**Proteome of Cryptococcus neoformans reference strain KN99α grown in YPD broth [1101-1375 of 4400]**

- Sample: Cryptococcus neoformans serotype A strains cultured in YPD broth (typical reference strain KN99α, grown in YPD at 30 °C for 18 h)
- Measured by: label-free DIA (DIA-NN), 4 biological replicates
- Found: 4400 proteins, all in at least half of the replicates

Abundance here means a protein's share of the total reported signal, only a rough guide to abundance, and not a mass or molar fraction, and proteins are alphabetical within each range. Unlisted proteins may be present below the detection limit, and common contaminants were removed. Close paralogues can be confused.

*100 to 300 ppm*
{"Symbol": "AIM41", "Protein id": "J9VZU1", "Protein": "Altered inheritance of mitochondria protein 41"}
{"Symbol": "CNA1", "Protein id": "O42773", "Protein": "Serine/threonine-protein phosphatase 2B catalytic subunit A1"}
{"Symbol": "CNAG_00264", "Protein id": "J9VDQ8", "Protein": "Nuclease I"}
{"Symbol": "CNAG_00386", "Protein id": "J9VIW2", "Protein": "Translation initiation factor 4G"}
{"Symbol": "CNAG_00464", "Protein id": "J9VGV9", "Protein": "Pre-mRNA-splicing factor RSE1"}
{"Symbol": "CNAG_00482", "Protein id": "J9VJ37", "Protein": "26S proteasome regulatory subunit N10"}
{"Symbol": "CNAG_00512", "Protein id": "J9VEY5", "Protein": "Small ribosomal subunit protein mS29"}
{"Symbol": "CNAG_00527", "Protein id": "J9VEZ7", "Protein": "Translation initiation factor eIF2B subunit epsilon"}
{"Symbol": "CNAG_00932", "Protein id": "J9VL37", "Protein": "NAD(P)-binding domain-containing protein"}
{"Symbol": "CNAG_00976", "Protein id": "J9VP08", "Protein": "Carbamoyl phosphate synthase arginine-specific small chain"}
{"Symbol": "CNAG_01003", "Protein id": "J9VR96", "Protein": "NADPH--cytochrome P450 reductase"}
{"Symbol": "CNAG_01179", "Protein id": "J9VTD6", "Protein": "DNA-directed RNA polymerase I and III subunit RPAC1"}
{"Symbol": "CNAG_01236", "Protein id": "J9VT86", "Protein": "rRNA-processing protein EBP2"}
{"Symbol": "CNAG_01380", "Protein id": "J9VQ70", "Protein": "Phosphatidylserine decarboxylase"}
{"Symbol": "CNAG_01590", "Protein id": "J9VYR2", "Protein": "Large ribosomal subunit protein bL32m"}
{"Symbol": "CNAG_01599", "Protein id": "J9VU57", "Protein": "Small ribosomal subunit protein uS7 domain-containing protein"}
{"Symbol": "CNAG_01650", "Protein id": "J9W1A2", "Protein": "Large subunit ribosomal protein L7"}
{"Symbol": "CNAG_01711", "Protein id": "J9VZ58", "Protein": "Glycerol-3-phosphate O-acyltransferase/dihydroxyacetone phosphate acyltransferase"}
{"Symbol": "CNAG_01811", "Protein id": "J9VU90", "Protein": "DUF1014-domain-containing protein"}
{"Symbol": "CNAG_01988", "Protein id": "J9VUN2", "Protein": "Bacteriophytochrome histidine kinase"}
{"Symbol": "CNAG_02002", "Protein id": "J9VUP7", "Protein": "Uncharacterized protein"}
{"Symbol": "CNAG_02033", "Protein id": "J9VQU9", "Protein": "Ribosomal protein/NADH dehydrogenase domain-containing protein"}
{"Symbol": "CNAG_02134", "Protein id": "J9VVE2", "Protein": "Chromatin remodeling-related protein"}
{"Symbol": "CNAG_02149", "Protein id": "J9VQH5", "Protein": "Succinate dehydrogenase assembly factor 4, mitochondrial"}
{"Symbol": "CNAG_02153", "Protein id": "J9VMF9", "Protein": "Glucose repression regulatory protein TUP1"}
{"Symbol": "CNAG_02196", "Protein id": "J9VSM5", "Protein": "Septin"}
{"Symbol": "CNAG_02262", "Protein id": "J9VQ78", "Protein": "ATP-binding cassette transporter"}
{"Symbol": "CNAG_02378", "Protein id": "J9VLW1", "Protein": "H/ACA ribonucleoprotein complex subunit 2"}
{"Symbol": "CNAG_02382", "Protein id": "J9VS82", "Protein": "Ribosome biogenesis protein BRX1"}
{"Symbol": "CNAG_02407", "Protein id": "J9VPV7", "Protein": "Phospholipase"}
{"Symbol": "CNAG_02445", "Protein id": "J9VS30", "Protein": "Phosphoacetylglucosamine mutase"}
{"Symbol": "CNAG_02478", "Protein id": "J9VLJ6", "Protein": "Glycerol dehydrogenase"}
{"Symbol": "CNAG_02739", "Protein id": "J9VKK5", "Protein": "Zn(2)-C6 fungal-type domain-containing protein"}
{"Symbol": "CNAG_02810", "Protein id": "J9VI91", "Protein": "Pumilio-family RNA binding protein"}
{"Symbol": "CNAG_02816", "Protein id": "J9VHL2", "Protein": "Nuclear pore protein"}
{"Symbol": "CNAG_02914", "Protein id": "J9VHU7", "Protein": "Large ribosomal subunit protein mL49"}
{"Symbol": "CNAG_02935", "Protein id": "J9VH73", "Protein": "Malonic semialdehyde reductase"}
{"Symbol": "CNAG_02976", "Protein id": "J9VJV5", "Protein": "Riboflavin kinase"}
{"Symbol": "CNAG_03232", "Protein id": "J9VQE1", "Protein": "Lactamase"}
{"Symbol": "CNAG_03260", "Protein id": "J9VSW2", "Protein": "Large subunit ribosomal protein L6"}
{"Symbol": "CNAG_03286", "Protein id": "J9VSY6", "Protein": "GOLD domain-containing protein"}
{"Symbol": "CNAG_03317", "Protein id": "J9VQK6", "Protein": "AP-1 complex subunit mu-1"}
{"Symbol": "CNAG_03373", "Protein id": "J9VQQ2", "Protein": "Nascent polypeptide-associated complex subunit alpha-like UBA domain-containing protein"}
{"Symbol": "CNAG_03584", "Protein id": "J9VYJ9", "Protein": "Prp8 binding protein"}
{"Symbol": "CNAG_03591", "Protein id": "J9VRB5", "Protein": "Rab GDP dissociation inhibitor"}
{"Symbol": "CNAG_03632", "Protein id": "J9VN59", "Protein": "Glutathione transferase"}
{"Symbol": "CNAG_03987", "Protein id": "J9VGH7", "Protein": "Elongation factor 1 alpha-like protein"}
{"Symbol": "CNAG_04000", "Protein id": "J9VP87", "Protein": "Cytochrome c oxidase assembly protein subunit 11"}
{"Symbol": "CNAG_04005", "Protein id": "J9VP92", "Protein": "Cytoplasmic protein"}
{"Symbol": "CNAG_04112", "Protein id": "J9VRF0", "Protein": "Oxidoreductase"}
{"Symbol": "CNAG_04182", "Protein id": "J9VWF4", "Protein": "Uncharacterized protein"}
{"Symbol": "CNAG_04188", "Protein id": "J9VYY7", "Protein": "O-methyltransferase"}
{"Symbol": "CNAG_04259", "Protein id": "J9VWL8", "Protein": "H/ACA ribonucleoprotein complex subunit"}
{"Symbol": "CNAG_04260", "Protein id": "J9VZ34", "Protein": "Translation initiation factor eIF2B subunit gamma"}
{"Symbol": "CNAG_04273", "Protein id": "J9VRX7", "Protein": "SAP domain-containing protein"}
{"Symbol": "CNAG_04321", "Protein id": "J9VRH2", "Protein": "Cell wall chitin catabolism-related protein"}
{"Symbol": "CNAG_04372", "Protein id": "J9VS63", "Protein": "DNA-directed RNA polymerase I, II, and III subunit RPABC2"}
{"Symbol": "CNAG_04373", "Protein id": "J9VWV6", "Protein": "Alginate lyase"}
{"Symbol": "CNAG_04605", "Protein id": "J9W0N0", "Protein": "Sterol-4alpha-carboxylate 3-dehydrogenase (Decarboxylating)"}
{"Symbol": "CNAG_04667", "Protein id": "J9W0H7", "Protein": "Transcription factor Pcc1"}
{"Symbol": "CNAG_04680", "Protein id": "J9VTF6", "Protein": "Uncharacterized protein"}
{"Symbol": "CNAG_04743", "Protein id": "J9VVQ6", "Protein": "Dolichyl-diphosphooligosaccharide--protein glycosyltransferase subunit WBP1"}
{"Symbol": "CNAG_04771", "Protein id": "J9VVN1", "Protein": "Rab family protein"}
{"Symbol": "CNAG_04789", "Protein id": "J9VSL9", "Protein": "Metallo-beta-lactamase domain-containing protein"}
{"Symbol": "CNAG_04806", "Protein id": "J9W081", "Protein": "Golgi phosphoprotein 3"}
{"Symbol": "CNAG_04833", "Protein id": "J9VSI2", "Protein": "phosphatidylinositol-3,4,5-trisphosphate 3-phosphatase"}
{"Symbol": "CNAG_04984", "Protein id": "J9VNR3", "Protein": "Pleiotropic drug resistance protein"}
{"Symbol": "CNAG_05011", "Protein id": "J9VLE7", "Protein": "ferroxidase"}
{"Symbol": "CNAG_05050", "Protein id": "J9VRH3", "Protein": "ADP-ribosylation factor GTPase-activating protein 1"}
{"Symbol": "CNAG_05090", "Protein id": "J9VRL2", "Protein": "Quinone oxidoreductase"}
{"Symbol": "CNAG_05534", "Protein id": "J9W420", "Protein": "Pyridoxal reductase"}
{"Symbol": "CNAG_05595", "Protein id": "J9VXN6", "Protein": "Uncharacterized protein"}
{"Symbol": "CNAG_05615", "Protein id": "J9W480", "Protein": "Syntaxin 1B/2/3"}
{"Symbol": "CNAG_05647", "Protein id": "J9VXT2", "Protein": "Uncharacterized protein"}
{"Symbol": "CNAG_05686", "Protein id": "J9VTT4", "Protein": "Uncharacterized protein"}
{"Symbol": "CNAG_05694", "Protein id": "J9VNH4", "Protein": "Casein kinase II subunit alpha"}
{"Symbol": "CNAG_05720", "Protein id": "J9VP64", "Protein": "GTPase inhibitor"}
{"Symbol": "CNAG_05730", "Protein id": "J9VP72", "Protein": "Acyl-protein thioesterase 1"}
{"Symbol": "CNAG_05770", "Protein id": "J9VWK9", "Protein": "proteasome endopeptidase complex"}
{"Symbol": "CNAG_05847", "Protein id": "J9VRX9", "Protein": "Thioredoxin reductase"}
{"Symbol": "CNAG_05893", "Protein id": "J9VPM4", "Protein": "Uncharacterized protein"}
{"Symbol": "CNAG_06049", "Protein id": "J9VUX3", "Protein": "GTP-binding protein ryh1"}
{"Symbol": "CNAG_06063", "Protein id": "J9VUY8", "Protein": "Cytochrome c oxidase assembly protein subunit 15"}
{"Symbol": "CNAG_06289", "Protein id": "J9W0P4", "Protein": "VWFA domain-containing protein"}
{"Symbol": "CNAG_06351", "Protein id": "J9W0V0", "Protein": "Protein transport protein Sec61 subunit beta"}
{"Symbol": "CNAG_06420", "Protein id": "J9VWM5", "Protein": "Solute carrier family 25 (Mitochondrial citrate transporter), member 1"}
{"Symbol": "CNAG_06456", "Protein id": "J9W3C9", "Protein": "Pentacotripeptide-repeat region of PRORP domain-containing protein"}
{"Symbol": "CNAG_06535", "Protein id": "J9VVT7", "Protein": "Ribosome biogenesis protein UTP30"}
{"Symbol": "CNAG_06545", "Protein id": "J9VVU6", "Protein": "Pim1 protein RNA transporter 2"}
{"Symbol": "CNAG_06578", "Protein id": "J9VTB8", "Protein": "Uncharacterized protein"}
{"Symbol": "CNAG_06585", "Protein id": "J9VVY8", "Protein": "Pre-mRNA-splicing helicase BRR2"}
{"Symbol": "CNAG_06635", "Protein id": "J9VW66", "Protein": "General negative regulator of transcription subunit"}
{"Symbol": "CNAG_06690", "Protein id": "J9VNE3", "Protein": "Uncharacterized protein"}
{"Symbol": "CNAG_06713", "Protein id": "J9VI65", "Protein": "cysteine--tRNA ligase"}
{"Symbol": "CNAG_06759", "Protein id": "J9VI27", "Protein": "Dehydrogenase"}
{"Symbol": "CNAG_06917", "Protein id": "J9VIY0", "Protein": "Thiol-specific antioxidant protein 3"}
{"Symbol": "CNAG_07163", "Protein id": "J9VQ74", "Protein": "Preprotein translocase subunit YidC"}
{"Symbol": "CNAG_07309", "Protein id": "J9VI00", "Protein": "Protein DOM34 homolog"}
{"Symbol": "CNAG_07318", "Protein id": "J9VI99", "Protein": "AP-1 complex subunit gamma"}
{"Symbol": "CNAG_07361", "Protein id": "J9VJ33", "Protein": "Thioesterase domain-containing protein"}
{"Symbol": "CNAG_07446", "Protein id": "J9VRD7", "Protein": "Mitochondrial protein"}
{"Symbol": "CNAG_07510", "Protein id": "J9VH51", "Protein": "Squalene synthase"}
{"Symbol": "CNAG_07529", "Protein id": "J9VIL5", "Protein": "Threonine dehydratase"}
{"Symbol": "CNAG_08016", "Protein id": "T2BPZ1", "Protein": "Cytochrome b5 heme-binding domain-containing protein"}
{"Symbol": "CNAG_08022", "Protein id": "T2BQ21", "Protein": "CMGC/CDK/CDK5 protein kinase"}
{"Symbol": "CNAG_08025", "Protein id": "T2BNW0", "Protein": "Ribonuclease H1 N-terminal domain-containing protein"}
{"Symbol": "GLC3", "Protein id": "J9VGQ7", "Protein": "1,4-alpha-glucan-branching enzyme"}

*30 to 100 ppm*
{"Gene": "BNA4", "Accession": "J9VMV3", "Protein": "Kynurenine 3-monooxygenase"}
{"Gene": "CHS3", "Accession": "J9VXM5", "Protein": "Chitin synthase 3"}
{"Gene": "CNAG_00021", "Accession": "J9VHR5", "Protein": "S-adenosylmethionine decarboxylase proenzyme"}
{"Gene": "CNAG_00093", "Accession": "J9VKL1", "Protein": "Uncharacterized protein"}
{"Gene": "CNAG_00111", "Accession": "J9VDY5", "Protein": "Splicing factor 3A subunit 1"}
{"Gene": "CNAG_00146", "Accession": "J9VE23", "Protein": "5'/3'-nucleotidase SurE"}
{"Gene": "CNAG_00315", "Accession": "J9VIQ1", "Protein": "HHE domain-containing protein"}
{"Gene": "CNAG_00319", "Accession": "J9VIQ3", "Protein": "ER to Golgi transport-related protein"}
{"Gene": "CNAG_00385", "Accession": "J9VEP5", "Protein": "Proteasome subunit beta"}
{"Gene": "CNAG_00576", "Accession": "J9VEE9", "Protein": "Mitochondrial protein"}
{"Gene": "CNAG_00593", "Accession": "J9VF60", "Protein": "Chalcone isomerase domain-containing protein"}
{"Gene": "CNAG_00654", "Accession": "J9VFB0", "Protein": "sulfiredoxin"}
{"Gene": "CNAG_00713", "Accession": "J9VFH4", "Protein": "V-type proton ATPase subunit H"}
{"Gene": "CNAG_00722", "Accession": "J9VES9", "Protein": "Large ribosomal subunit protein bL27m"}
{"Gene": "CNAG_00966", "Accession": "J9VP18", "Protein": "Aromatic-L-amino-acid decarboxylase"}
{"Gene": "CNAG_00982", "Accession": "J9VTW3", "Protein": "RRM domain-containing protein"}
{"Gene": "CNAG_01000", "Accession": "J9VKY8", "Protein": "Nuclear pore complex protein Nup155"}
{"Gene": "CNAG_01091", "Accession": "J9VTL0", "Protein": "U5 small nuclear ribonucleoprotein component"}
{"Gene": "CNAG_01130", "Accession": "J9VNM1", "Protein": "C3H1-type domain-containing protein"}
{"Gene": "CNAG_01136", "Accession": "J9VQY3", "Protein": "Small ribosomal subunit protein mS23"}
{"Gene": "CNAG_01144", "Accession": "J9VNK9", "Protein": "Replication protein A subunit"}
{"Gene": "CNAG_01199", "Accession": "J9VQT0", "Protein": "Nuclear pore complex protein Nup62"}
{"Gene": "CNAG_01252", "Accession": "J9VQN6", "Protein": "Thiosulfate/3-mercaptopyruvate sulfurtransferase"}
{"Gene": "CNAG_01309", "Accession": "J9VKR1", "Protein": "ADP-ribosylation factor-like protein 1"}
{"Gene": "CNAG_01355", "Accession": "J9VKL4", "Protein": "Thioredoxin"}
{"Gene": "CNAG_01360", "Accession": "J9VKK9", "Protein": "Pumilio domain-containing protein c"}
{"Gene": "CNAG_01378", "Accession": "J9VMT5", "Protein": "CAAX prenyl protease"}
{"Gene": "CNAG_01402", "Accession": "J9VSN6", "Protein": "Actin-related protein 3"}
{"Gene": "CNAG_01416", "Accession": "J9VJT7", "Protein": "Carboxypeptidase D"}
{"Gene": "CNAG_01417", "Accession": "J9VMQ1", "Protein": "Uncharacterized protein"}
{"Gene": "CNAG_01491", "Accession": "J9VTB4", "Protein": "Uncharacterized protein"}
{"Gene": "CNAG_01496", "Accession": "J9VTC0", "Protein": "Serine/threonine-protein phosphatase"}
{"Gene": "CNAG_01540", "Accession": "J9W102", "Protein": "Dehydrogenase"}
{"Gene": "CNAG_01583", "Accession": "J9VU41", "Protein": "Vacuolar-sorting protein SNF7"}
{"Gene": "CNAG_01600", "Accession": "J9VYR9", "Protein": "Glutamate-rich WD repeat-containing protein 1"}
{"Gene": "CNAG_01609", "Accession": "J9VYS6", "Protein": "Cystathionine gamma-synthase"}
{"Gene": "CNAG_01636", "Accession": "J9VWQ1", "Protein": "Peptidyl-prolyl cis-trans isomerase"}
{"Gene": "CNAG_01688", "Accession": "J9VTZ5", "Protein": "ATP-dependent metalloprotease"}
{"Gene": "CNAG_01696", "Accession": "T2BPT9", "Protein": "Chaperone DnaJ, variant"}
{"Gene": "CNAG_01802", "Accession": "J9VZC6", "Protein": "Fe-S cluster assembly protein DRE2"}
{"Gene": "CNAG_01892", "Accession": "J9VV03", "Protein": "Senescence domain-containing protein"}
{"Gene": "CNAG_01899", "Accession": "J9W1W5", "Protein": "Prefoldin alpha subunit"}
{"Gene": "CNAG_01928", "Accession": "J9VZM3", "Protein": "Xaa-Pro aminopeptidase"}
{"Gene": "CNAG_01943", "Accession": "J9VV53", "Protein": "Translation initiation factor 4E"}
{"Gene": "CNAG_02000", "Accession": "J9W250", "Protein": "Short-chain dehydrogenase"}
{"Gene": "CNAG_02022", "Accession": "J9VNG2", "Protein": "DNA-directed RNA polymerase II subunit RPB3"}
{"Gene": "CNAG_02110", "Accession": "J9VSW4", "Protein": "Peptide alpha-N-acetyltransferase"}
{"Gene": "CNAG_02113", "Accession": "J9VQL0", "Protein": "AP complex subunit sigma"}
{"Gene": "CNAG_02120", "Accession": "J9VSV3", "Protein": "TIGR01456 family HAD hydrolase"}
{"Gene": "CNAG_02130", "Accession": "J9VSU3", "Protein": "RNA-binding protein 39"}
{"Gene": "CNAG_02131", "Accession": "J9VN55", "Protein": "Iron-sulfur cluster assembly protein"}
{"Gene": "CNAG_02166", "Accession": "J9VSQ4", "Protein": "DNA-directed RNA polymerase subunit"}
{"Gene": "CNAG_02174", "Accession": "J9VQE9", "Protein": "Signal recognition particle 54 kDa protein"}
{"Gene": "CNAG_02190", "Accession": "J9VV92", "Protein": "COX assembly mitochondrial protein"}
{"Gene": "CNAG_02296", "Accession": "J9VQ51", "Protein": "Ribokinase"}
{"Gene": "CNAG_02344", "Accession": "J9VUW0", "Protein": "uracil phosphoribosyltransferase"}
{"Gene": "CNAG_02354", "Accession": "J9VUV2", "Protein": "Large subunit ribosomal protein L2"}
{"Gene": "CNAG_02366", "Accession": "J9VMK2", "Protein": "4-aminobutyrate aminotransferase"}
{"Gene": "CNAG_02372", "Accession": "J9VMJ7", "Protein": "Enoyl reductase"}
{"Gene": "CNAG_02400", "Accession": "J9VMH9", "Protein": "Uncharacterized protein"}
{"Gene": "CNAG_02496", "Accession": "J9VLH6", "Protein": "DSBA-like thioredoxin domain-containing protein"}
{"Gene": "CNAG_02546", "Accession": "J9VLC5", "Protein": "Transferase"}
{"Gene": "CNAG_02671", "Accession": "J9VKR8", "Protein": "Pre-mRNA-splicing factor CEF1"}
{"Gene": "CNAG_02687", "Accession": "J9VQN3", "Protein": "Tim44-like domain-containing protein"}
{"Gene": "CNAG_02720", "Accession": "J9VN14", "Protein": "Nuclear GTP-binding protein"}
{"Gene": "CNAG_02933", "Accession": "J9VMC9", "Protein": "Quinone oxidoreductase"}
{"Gene": "CNAG_02956", "Accession": "J9VHQ8", "Protein": "Transcription factor IWS1"}
{"Gene": "CNAG_02981", "Accession": "J9VJV1", "Protein": "Paired amphipathic helix protein Sin3a"}
{"Gene": "CNAG_03025", "Accession": "J9VGY2", "Protein": "V-type H-transporting ATPase subunit D"}
{"Gene": "CNAG_03082", "Accession": "J9VJK7", "Protein": "Cupin domain-containing protein"}
{"Gene": "CNAG_03098", "Accession": "J9VPA6", "Protein": "Mitochondrial import inner membrane translocase subunit TIM16"}
{"Gene": "CNAG_03106", "Accession": "J9VX93", "Protein": "PEBP-like protein"}
{"Gene": "CNAG_03128", "Accession": "J9VQ18", "Protein": "Gamma-glutamyltransferase"}
{"Gene": "CNAG_03144", "Accession": "J9VXD1", "Protein": "peptide-methionine (S)-S-oxide reductase"}
{"Gene": "CNAG_03178", "Accession": "J9VXJ8", "Protein": "Uncharacterized protein"}
{"Gene": "CNAG_03186", "Accession": "J9VQA6", "Protein": "THO complex subunit 4"}
{"Gene": "CNAG_03187", "Accession": "J9VV12", "Protein": "Protoporphyrinogen oxidase"}
{"Gene": "CNAG_03319", "Accession": "J9VXV8", "Protein": "Phospholipid binding protein"}
{"Gene": "CNAG_03345", "Accession": "J9VXY1", "Protein": "DIS3-like exonuclease 2"}
{"Gene": "CNAG_03436", "Accession": "T2BPC4", "Protein": "alanine transaminase"}
{"Gene": "CNAG_03441", "Accession": "J9VTC2", "Protein": "Small subunit ribosomal protein S21"}
{"Gene": "CNAG_03463", "Accession": "J9VQC9", "Protein": "Eisosome component PIL1-domain-containing protein"}
{"Gene": "CNAG_03512", "Accession": "J9VYC7", "Protein": "Mitochondrial K+-H+ exchange-related-domain-containing protein"}
{"Gene": "CNAG_03558", "Accession": "J9VQM6", "Protein": "Uncharacterized protein"}
{"Gene": "CNAG_03592", "Accession": "J9VW12", "Protein": "Phosphomethylpyrimidine kinase"}
{"Gene": "CNAG_03603", "Accession": "J9VFH9", "Protein": "ATP-dependent RNA helicase"}
{"Gene": "CNAG_03638", "Accession": "J9VIA8", "Protein": "Heterokaryon incompatibility protein HET-C"}
{"Gene": "CNAG_03684", "Accession": "J9VKP8", "Protein": "ATP-binding cassette, subfamily B (MDR/TAP), member 10"}
{"Gene": "CNAG_03730", "Accession": "J9VIJ3", "Protein": "DNA-directed RNA polymerase II subunit RPB11"}
{"Gene": "CNAG_03748", "Accession": "J9VGH8", "Protein": "Large subunit ribosomal protein L19"}
{"Gene": "CNAG_03766", "Accession": "J9VFX4", "Protein": "Ankyrin repeat-containing protein"}
{"Gene": "CNAG_03817", "Accession": "J9VGP4", "Protein": "Cell growth-regulating nucleolar protein"}
{"Gene": "CNAG_03875", "Accession": "J9VNX3", "Protein": "Galactose-1-phosphate uridylyltransferase"}
{"Gene": "CNAG_03882", "Accession": "J9VGA0", "Protein": "6-phosphogluconolactonase"}
{"Gene": "CNAG_03900", "Accession": "J9VP09", "Protein": "F-actin-capping protein subunit beta"}
{"Gene": "CNAG_03924", "Accession": "J9VLI0", "Protein": "Nit protein 1"}
{"Gene": "CNAG_03958", "Accession": "J9VH28", "Protein": "Uncharacterized protein"}
{"Gene": "CNAG_03967", "Accession": "J9VGG0", "Protein": "F-actin capping protein"}
{"Gene": "CNAG_03993", "Accession": "J9VH56", "Protein": "RP/EB family microtubule-associated protein"}
{"Gene": "CNAG_04010", "Accession": "J9VP96", "Protein": "GTP cyclohydrolase 1"}
{"Gene": "CNAG_04039", "Accession": "J9VLS1", "Protein": "Iron-sulfur cluster assembly protein"}
{"Gene": "CNAG_04048", "Accession": "J9VHA2", "Protein": "Actin-related protein 4"}
{"Gene": "CNAG_04079", "Accession": "J9VLV7", "Protein": "HAT1-interacting factor 1"}
{"Gene": "CNAG_04132", "Accession": "J9VRH5", "Protein": "Pre-mRNA-splicing factor CWC2"}
{"Gene": "CNAG_04173", "Accession": "J9VWE2", "Protein": "Tafazzin family protein"}
{"Gene": "CNAG_04248", "Accession": "J9VZ27", "Protein": "ubiquitinyl hydrolase 1"}
{"Gene": "CNAG_04272", "Accession": "J9VRC6", "Protein": "CAMK/CAMK1 protein kinase"}
{"Gene": "CNAG_04307", "Accession": "J9VS03", "Protein": "Uricase"}
{"Gene": "CNAG_04348", "Accession": "J9VWT6", "Protein": "Chaperone"}
{"Gene": "CNAG_04354", "Accession": "J9VZB5", "Protein": "Exopolyphosphatase"}
{"Gene": "CNAG_04378", "Accession": "J9VWW0", "Protein": "NADH dehydrogenase [ubiquinone] 1 alpha subcomplex subunit 13"}
{"Gene": "CNAG_04467", "Accession": "J9VRT3", "Protein": "Succinate-semialdehyde dehydrogenase"}
{"Gene": "CNAG_04484", "Accession": "J9VSG0", "Protein": "Vesicle tethering protein Uso1/P115-like head domain-containing protein"}
{"Gene": "CNAG_04530", "Accession": "J9VX98", "Protein": "DNA-binding protein"}
{"Gene": "CNAG_04539", "Accession": "J9VSK9", "Protein": "SURF1-like protein"}
{"Gene": "CNAG_04585", "Accession": "J9W0P9", "Protein": "Uncharacterized protein"}
{"Gene": "CNAG_04611", "Accession": "J9VTL7", "Protein": "E2 ubiquitin-conjugating enzyme"}
{"Gene": "CNAG_04668", "Accession": "J9VY49", "Protein": "NEDD8-conjugating enzyme UBC12"}
{"Gene": "CNAG_04848", "Accession": "T2BPN6", "Protein": "mRNA binding protein"}
{"Gene": "CNAG_04891", "Accession": "J9VZY1", "Protein": "Ricin B lectin domain-containing protein"}
{"Gene": "CNAG_04962", "Accession": "J9VJ24", "Protein": "M protein repeat protein"}
{"Gene": "CNAG_05042", "Accession": "J9VIM7", "Protein": "Carnitine acetyltransferase"}
{"Gene": "CNAG_05060", "Accession": "J9VNY3", "Protein": "Protein SYM1"}
{"Gene": "CNAG_05095", "Accession": "J9VRL8", "Protein": "Pod-specific dehydrogenase SAC25"}
{"Gene": "CNAG_05226", "Accession": "J9VM32", "Protein": "Uncharacterized protein"}
{"Gene": "CNAG_05383", "Accession": "J9W3M6", "Protein": "Xylose isomerase-like TIM barrel domain-containing protein"}
{"Gene": "CNAG_05460", "Accession": "J9W3X5", "Protein": "2-dehydropantoate 2-reductase"}
{"Gene": "CNAG_05532", "Accession": "J9VXI4", "Protein": "Arylformamidase"}
{"Gene": "CNAG_05575", "Accession": "J9VX22", "Protein": "Thiaminase-2/PQQC domain-containing protein"}
{"Gene": "CNAG_05664", "Accession": "J9W4B8", "Protein": "Branched-chain-amino-acid transaminase"}
{"Gene": "CNAG_05688", "Accession": "J9VRI8", "Protein": "V-type proton ATPase subunit F"}
{"Gene": "CNAG_05768", "Accession": "J9VPA9", "Protein": "Nitrogen regulatory protein areA GATA-like domain-containing protein"}
{"Gene": "CNAG_05781", "Accession": "J9VWL9", "Protein": "Dynein light chain"}
{"Gene": "CNAG_05782", "Accession": "J9VRR3", "Protein": "Chromatin modification-related protein EAF3"}
{"Gene": "CNAG_05788", "Accession": "J9VNR0", "Protein": "V-type proton ATPase subunit G"}
{"Gene": "CNAG_05817", "Accession": "J9VRU7", "Protein": "GDP-mannose transporter"}
{"Gene": "CNAG_05925", "Accession": "J9VUF2", "Protein": "Septin ring protein"}
{"Gene": "CNAG_05933", "Accession": "J9VP42", "Protein": "SLY1 protein"}
{"Gene": "CNAG_06244", "Accession": "J9VVJ4", "Protein": "Uncharacterized protein"}
{"Gene": "CNAG_06279", "Accession": "J9VW92", "Protein": "Transportin-3"}
{"Gene": "CNAG_06302", "Accession": "J9W0Q8", "Protein": "SnoaL-like domain-containing protein"}
{"Gene": "CNAG_06381", "Accession": "J9W0X6", "Protein": "DUF221-domain-containing protein"}
{"Gene": "CNAG_06385", "Accession": "J9VWJ0", "Protein": "GAF domain-containing protein"}
{"Gene": "CNAG_06439", "Accession": "J9VWP3", "Protein": "D-arabinono-1,4-lactone oxidase"}
{"Gene": "CNAG_06450", "Accession": "T2BQ06", "Protein": "UBA domain-containing protein"}
{"Gene": "CNAG_06467", "Accession": "J9W142", "Protein": "CMP/dCMP-type deaminase domain-containing protein"}
{"Gene": "CNAG_06600", "Accession": "J9VW35", "Protein": "Vesicular-fusion protein SEC18"}
{"Gene": "CNAG_06626", "Accession": "J9VRA8", "Protein": "RNA helicase"}
{"Gene": "CNAG_06639", "Accession": "J9VTL3", "Protein": "RING-type E3 ubiquitin transferase"}
{"Gene": "CNAG_06782", "Accession": "J9VFA1", "Protein": "Alpha 1,2-mannosyltransferase"}
{"Gene": "CNAG_06799", "Accession": "J9VHZ0", "Protein": "Uroporphyrinogen decarboxylase"}
{"Gene": "CNAG_06880", "Accession": "J9VNF1", "Protein": "Mitochondrial protein"}
{"Gene": "CNAG_06920", "Accession": "J9VL50", "Protein": "ubiquitinyl hydrolase 1"}
{"Gene": "CNAG_06948", "Accession": "J9VT64", "Protein": "Essential nuclear protein 1"}
{"Gene": "CNAG_06998", "Accession": "J9VXB7", "Protein": "Protein transporter SEC61 subunit alpha"}
{"Gene": "CNAG_07310", "Accession": "J9VKM4", "Protein": "Uncharacterized protein"}
{"Gene": "CNAG_07382", "Accession": "J9VMD6", "Protein": "Uncharacterized protein"}
{"Gene": "CNAG_07509", "Accession": "J9VJX0", "Protein": "Xaa-Pro aminopeptidase"}
{"Gene": "CNAG_07511", "Accession": "J9VJX9", "Protein": "Nucleolar protein 15"}
{"Gene": "CNAG_07559", "Accession": "J9VQU0", "Protein": "Glucose-6-phosphate 1-epimerase"}
{"Gene": "CNAG_07571", "Accession": "J9VI21", "Protein": "MHD domain-containing protein"}
{"Gene": "CNAG_07591", "Accession": "J9VTE0", "Protein": "Mitochondrial metalloendopeptidase OMA1"}
{"Gene": "CNAG_07598", "Accession": "J9VZ46", "Protein": "Importin-alpha export receptor"}
{"Gene": "CNAG_07625", "Accession": "J9VPK0", "Protein": "Plasma membrane protein"}
{"Gene": "CNAG_07669", "Accession": "J9VNI8", "Protein": "Sorting nexin-3"}
{"Gene": "MDE1", "Accession": "J9VZY2", "Protein": "Methylthioribulose-1-phosphate dehydratase"}
{"Gene": "MRI1", "Accession": "J9VTX2", "Protein": "Methylthioribose-1-phosphate isomerase"}
{"Gene": "PLB1", "Accession": "Q9P8P2", "Protein": "Phospholipase B"}